## NADH dehydrogenase [ubiquinone] 1 alpha subcomplex subunit 8 (CELE_Y54F10AM.5) in Caenorhabditis elegans

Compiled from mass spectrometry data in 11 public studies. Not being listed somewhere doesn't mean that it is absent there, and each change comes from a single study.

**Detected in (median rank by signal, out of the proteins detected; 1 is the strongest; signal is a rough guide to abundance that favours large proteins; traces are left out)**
young adult  rank 520 of 5200 (2 studies, 390 to 650)
whole organism  rank 510 of 3800 (3 studies, 270 to 740)
adult worm  rank 530 of 2100 (1 study)
intestine  rank 600 of 2100 (1 study)
dauer larva  rank 760 of 3100 (1 study)
larva  rank 790 of 3300 (1 study)
whole animal  rank 970 of 4100 (2 studies, 750 to 1200)
gonad  rank 790 of 2500 (1 study)

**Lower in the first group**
single whole adult Caenorhabditis elegans worms; adult day 10 vs adult day 1: 1.8x (n=10)
whole adult C. elegans worms; day 15 vs day 1 of adulthood, wild type: 1.7x (n=4)

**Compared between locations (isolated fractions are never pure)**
Caenorhabditis elegans; gonad vs intestine, single-worm tissue: 1.7x lower (n=6)
Caenorhabditis elegans; gonad vs intestine, tissue pooled from five worms: 2.5x lower (n=4)
Caenorhabditis elegans; gonad vs intestine: 2.6x lower (n=3)